Sus scrofa SRSF3 – Serine and arginine rich splicing factor 3

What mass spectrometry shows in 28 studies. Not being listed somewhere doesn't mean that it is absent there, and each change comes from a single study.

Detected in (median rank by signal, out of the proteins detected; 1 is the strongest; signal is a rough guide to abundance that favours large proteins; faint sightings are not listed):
  lung [no. 90 of 2800 (2 studies, 47 to 130)]
  pancreatic ductal organoids [no. 200 of 8300 (1 study)]
  peripheral blood mononuclear cells [no. 170 of 2800 (1 study)]
  pancreas [no. 260 of 6500 (2 studies, 150 to 380)]
  stomach fundus [no. 170 of 2400 (1 study)]
  jejunum [no. 230 of 3500 (1 study)]
  duodenum [no. 260 of 3500 (1 study)]
  IPEC-J2 cells (Sus scrofa with Salmonella enterica) [no. 200 of 2100 (1 study)]
  lung [no. 290 of 4200 (2 studies, 260 to 320)]
  pituitary gland [no. 380 of 6400 (1 study)]
  IPEC-J2 cells [no. 220 of 2000 (1 study)]
  stomach pylorus [no. 310 of 3000 (1 study)]
  distal colon [no. 330 of 3200 (1 study)]
  cecum [no. 350 of 3500 (1 study)]
  proximal colon [no. 370 of 3500 (1 study)]
  airway leukocytes [no. 320 of 2400 (1 study)]
  glomerulus [no. 260 of 1400 (1 study)]
  granulosa cells [no. 470 of 4300 (1 study)]
  ileum [no. 440 of 3300 (1 study)]
  liver [no. 520 of 3700 (2 studies, 220 to 820)]
  bladder urothelium [no. 190 of 490 (1 study)]
  lung upper lobe [no. 580 of 2900 (1 study)]
  lung lower lobe [no. 620 of 3200 (1 study)]
  heart [no. 680 of 2400 (1 study)]
  cerebral cortex [no. 960 of 4600 (1 study)]
  longissimus dorsi muscle [no. 1100 of 5100 (1 study)]
  kidney [no. 910 of 3300 (1 study)]
  breast [no. 820 of 2200 (1 study)]
  fermented sausage (Sus scrofa with Lactococcus lactis) [no. 870 of 1900 (1 study)]
  caudate nucleus [no. 1600 of 5100 (1 study)]
  skeletal muscle [no. 1300 of 3000 (1 study)]
  small intestine submucosa [no. 870 of 1300 (1 study)]
  endometrium [no. 1900 of 5100 (1 study)]
  anterior pituitary cells [no. 3200 of 6400 (1 study)]

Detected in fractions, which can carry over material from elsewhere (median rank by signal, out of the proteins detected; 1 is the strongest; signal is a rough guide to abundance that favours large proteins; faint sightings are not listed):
  small intestine, decellularized extracellular matrix [no. 56 of 320 (1 study)]

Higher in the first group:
  skeletal muscle (tibialis cranialis) of 3.5-month-old pigs; Duchenne muscular dystrophy model (DMD exon 52 deletion) vs wild type: 1.6-fold (n=3)

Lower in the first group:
  longissimus dorsi muscle of large-body Lijiang pigs; 6 months vs 0 months old, large-body Lijiang pigs: 3.8-fold (n=3)
  longissimus dorsi muscle of small-body Lijiang pigs; 6 months vs 0 months old, small-body Lijiang pigs: 2.2-fold (n=3)

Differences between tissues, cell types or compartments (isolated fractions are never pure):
  gastrointestinal mucus of adult pig; jejunum vs proximal colon: 1.3-fold higher (n=3)